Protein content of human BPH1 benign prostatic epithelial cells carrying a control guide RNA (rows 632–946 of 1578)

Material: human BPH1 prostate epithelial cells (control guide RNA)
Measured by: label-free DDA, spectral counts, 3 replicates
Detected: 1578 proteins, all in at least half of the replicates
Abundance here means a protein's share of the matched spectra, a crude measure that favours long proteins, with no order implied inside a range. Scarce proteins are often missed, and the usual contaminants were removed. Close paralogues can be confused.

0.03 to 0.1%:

AAAS
AASDHPPT
ABCE1
ABCF1
ACIN1
ACO2
ACTL6A
AIMP1
AIMP2
ALCAM
ANXA11
AP2B1
APRT
ARF3
ARF4
ARHGDIA
ARL8B
ARPC1A
ARPC2
ATP5PB
ATP5PD
BZW1
C1QBP
CAD
CAPN1
CDC42
CHCHD3
CHORDC1
COA7
CORO1B
COX4I1
CPSF6
CTNNBL1
CTSA
CTSZ
CYCS
DARS2
DAZAP1
DCUN1D5
DDX24
DDX6
DECR1
DHCR24
DHCR7
DIAPH1
DLAT
DNAJA2
DNAJB1
DSG2
DSTN
DUT
DYNLL1
ECHS1
EEF1B2
EIF1AX
EIF2A
EIF3CL
EIF3D
EIF3H
EIF4A2
EIF4G2
EIF6
EMC1
EPCAM
FN1
FTSJ3
FXR1
G6PD
GARS1
GLB1
GLO1
GNL3
GPX1
H0YHG0 (DnaJ homolog subfamily C member 14)
H1-0
H1-2
H2AZ1
HDLBP
HEXB
HK2
HMGA2
HMGN2
HP1BP3
HSD17B12
HSDL2
IDH3B
IFI16
IGF2BP2
IPO7
ITGA6
LAD1
LBR
LUC7L3
MAGOH
MAP4
MAT2A
MGST1
MISP
MRTO4
MTCH2
MTDH
MYL12A
MYL6
NANS
NAT10
NCBP1
NDUFB10
NDUFV1
NOC2L
NPC2
NPEPPS
NUDC
NUMA1
NUP210
OCIAD1
OGDH
OLA1
PABPN1
PARK7
PCMT1
PDLIM1
PEBP1
PES1
PGRMC2
POFUT1
PPP2CA
PRMT1
PRMT5
PRPF4
PSMA2
PSMA5
PSMB1
PSMB2
PSMB7
PSMC5
PSMD12
PSMD6
PSME3
PSPC1
RAB21
RAB35
RAB6A
RAB8A
RALA
RAP1B
RBM8A
REEP5
RNPS1
RPF2
RPL22
RPL35
RPL36A
RPL37A
RPL38
RPRD1B
RPS15
RPS21
RPS23
RPS24
RPS28
RPS29
RRP1
SARS1
SDHB
SEC22B
SEPTIN11
SEPTIN7
SERPINB2
SF3A2
SFN
SLC25A13
SLIRP
SNRPB2
SNRPD2
SNRPN
SNU13
SPCS2
SPINT1
SRP9
SRPRA
SRPRB
SRSF11
ST13
STOM
STOML2
STT3A
SUCLG1
SUMO2
TBL3
TCERG1
TM9SF3
TMED9
TMEM33
TMX3
TNPO1
TOMM40
TPM1
TRMT10C
U2AF1
U2SURP
UBA2
UBE2V1
UGGT1
UPP1
USP14
VARS1
VPS35
WARS1
WDR5
YWHAH
ZMPSTE24

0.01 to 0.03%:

ALDH7A1
ANXA4
ANXA8
ARPC1B
ARPC4-TTLL3
ATP1B1
ATP5MG
CALD1
CAPNS1
CAPRIN1
CAT
CAVIN1
CBR1
CD59
CEBPZ
CELF1
CHLSN
CHTOP
CRYZ
CSTB
CTSB
DHRS7
DNAJC3
EIF2AK2
EIF3G
EIF3L
EIF3M
EIF4H
ERH
FAHD1
FAM162A
GALNT3
GNAI2
GNAS
GNB2
GNG12
GPRC5A
H1-10
HACD3
HEATR1
HNRNPH2
HPRT1
KPNA3
KPNA4
LSM4
MAGT1
MBNL1
MCCC2
MESD
MSH2
MT-CO2
MTHFD1L
MTREX
MYDGF
NACA
NDUFA9
NQO1
NRAS
NUP153
PDHB
PHF5A
PLOD3
PLRG1
PPA2
PPIL1
PSMB4
PSMD14
PSMD4
PSMD7
PTRH2
RANBP2
RAP1A
RBM28
RPL29
RPS4Y1
RRAS2
SAR1A
SART1
SEC13
SEC62
SF3B6
SLC25A11
SLC2A1
SNRPA
SNRPD3
SNRPF
SNW1
SPTLC1
SSR4
SUCLA2
SYNGR2
THUMPD1
TM9SF2
TM9SF4
TMED2
TPD52L2
TPT1
TUBB3
TXNRD1
UBE2N
UPF1
YBX3
ZFR
ZRANB2